# Isoleucyl-trna synthetase (RHTO_04405) in Rhodotorula toruloides [M7X6U6]

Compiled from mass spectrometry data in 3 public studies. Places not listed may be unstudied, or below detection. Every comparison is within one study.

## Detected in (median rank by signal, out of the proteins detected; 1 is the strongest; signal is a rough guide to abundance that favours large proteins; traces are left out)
- cultured cells [no. 390 of 2800 (3 studies, 170 to 910)]

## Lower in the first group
- 120 h stationary phase vs 48 h exponential phase [Rhodotorula toruloides cells grown on xylose in batch bioreactors]: 3.1-fold (n=3)
- 168 h late stationary phase vs 48 h exponential phase [Rhodotorula toruloides cells grown on xylose in batch bioreactors]: 3.3-fold (n=3)